CSPG5, Chondroitin sulfate proteoglycan 5 in Homo sapiens

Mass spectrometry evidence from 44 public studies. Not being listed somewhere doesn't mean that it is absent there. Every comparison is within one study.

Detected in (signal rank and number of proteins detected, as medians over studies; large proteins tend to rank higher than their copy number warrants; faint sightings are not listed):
- cerebrospinal fluid  no. 350 of 1200 (7 studies, 280 to 490)
- urine  no. 590 of 2400 (2 studies, 270 to 910)
- temporal cortex  no. 1300 of 4800 (2 studies)
- cortical organoids  no. 2000 of 6100 (1 study)
- hippocampal graft (Homo sapiens with Mus musculus)  no. 2300 of 7600 (1 study)
- high-grade glioma  no. 1800 of 4600 (1 study)
- cerebral cortex  no. 2000 of 5600 (3 studies, 1700 to 2100)
- iPSC-derived retinal pigment epithelium  no. 2300 of 7600 (1 study)
- glioblastoma tumor  no. 1800 of 3100 (1 study)
- cerebral organoids  no. 2800 of 6900 (2 studies, 1900 to 3700)
- hippocampus  no. 2500 of 4700 (2 studies, 2200 to 2900)
- differentiated neural progenitor cells  no. 2800 of 5900 (1 study)
- entorhinal cortex  no. 2600 of 4800 (1 study)
- dentate gyrus  no. 2800 of 4900 (1 study)
- premotor cortex  no. 2400 of 3700 (1 study)
- perirhinal cortex  no. 2900 of 4900 (1 study)
- white matter  no. 3500 of 6900 (1 study)
- frontal cortex  no. 2700 of 4100 (3 studies, 2100 to 3800)
- brain  no. 3400 of 6300 (1 study)
- CA1 region of hippocampus  no. 3200 of 5300 (1 study)
- retinal pigment epithelium  no. 4200 of 7100 (1 study)
- telencephalic organoids  no. 4000 of 5900 (1 study)

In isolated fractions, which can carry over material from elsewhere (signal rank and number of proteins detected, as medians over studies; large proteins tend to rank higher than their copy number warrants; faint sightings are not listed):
- T128 cells, cell surface  no. 410 of 2800 (1 study)
- HEK293T cells, extracellular vesicles  no. 390 of 2100 (3 studies, 370 to 790)
- iPSC-derived astrocytes, extracellular vesicles  no. 750 of 3600 (1 study)

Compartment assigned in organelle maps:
- plasma membrane  HEK293 cells, iNeurons
- Golgi apparatus, including endosome and lysosome  HCC827 cells
- endoplasmic reticulum, including peroxisome  NCI-H322 cells

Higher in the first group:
- cortical organoids (IDMA medium) vs undifferentiated iPSCs [10-week cortical organoids differentiated from human induced pluripotent stem cells vs human induced pluripotent stem cells (UCLiOO017-A-1 line)]: quantified only in IDMA organoid (n=3)
- Ngn2-induced neurons (18 days) vs hiPSCs [human hiPSC-derived Ngn2-induced neurons vs human hiPSCs]: quantified only in iN neurons (n=2)
- day 3 vs day 0 of neuronal induction, 2D culture [human ReNcell neural stem cells differentiated into neurons]: 3.4-fold (n=2)
- day 8 vs day 0 of neuronal induction, 2D culture [human ReNcell neural stem cells differentiated into neurons]: 9-fold (n=2)
- day 18 vs day 0 of neuronal induction, 2D culture [human ReNcell neural stem cells differentiated into neurons]: 4.8-fold (n=2)
- day 3 vs day 0 of neuronal induction, 3D culture [human ReNcell neural stem cells differentiated into neurons]: 5.9-fold (n=2); this study has 2 more such comparisons
- day 90 vs day 60 [intact dorsal forebrain-enriched telencephalic organoids grown from human H9 embryonic stem cells]: 1.3-fold (n=3)
- day 120 vs day 90 [intact dorsal forebrain-enriched telencephalic organoids grown from human H9 embryonic stem cells]: 2.3-fold (n=3)

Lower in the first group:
- 10-fold excess cysteine vs complete medium (24 h) [human HEK293T cells]: 1.6-fold (n=4)
- MG132 vs DMSO in complete medium [human HEK293T cells]: 3.1-fold (n=4)
- MLN4924 vs DMSO in complete medium [human HEK293T cells]: 1.9-fold (n=4)
- MLN4924 vs DMSO in cysteine-free medium [human HEK293T cells]: 2.4-fold (n=4)
- JC polyomavirus infection (day 21) vs mock infection [small extracellular vesicles from the supernatant of human iPSC-derived astrocytes]: 3.6-fold (n=4)
- TNFα and IL-1β stimulation (14 days) vs unstimulated [small extracellular vesicles from the supernatant of human iPSC-derived astrocytes]: 4.7-fold (n=5)
- 12 h after enzymatic dissociation vs undissociated monolayer [human induced pluripotent stem cell-derived retinal pigment epithelium monolayers]: 3.6-fold (n=3)
- 48 h after enzymatic dissociation vs undissociated monolayer [human induced pluripotent stem cell-derived retinal pigment epithelium monolayers]: 4.2-fold (n=3)

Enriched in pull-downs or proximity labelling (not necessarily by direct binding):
- biotinylated glycoproteins vs non-biotinylated background, parental cells [cell surface of human 293T cells]: quantified only in PAR surface (n=4)

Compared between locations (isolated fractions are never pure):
- density fraction 7 (mitochondria-enriched EVs) vs fraction 4 (endo-lysosomal-enriched EVs) [extracellular vesicles isolated by density gradient from postmortem brain tissue of individuals with Alzheimer's disease]: 2.9-fold lower (n=8)
- density fraction 8 vs fraction 1 [extracellular vesicles isolated by density gradient from postmortem brain tissue of individuals with Alzheimer's disease]: 9.8-fold lower (n=5)
- isolated cerebral vessels vs bulk cortical tissue [cortical brain tissue of healthy adult humans]: 11-fold lower (n=4)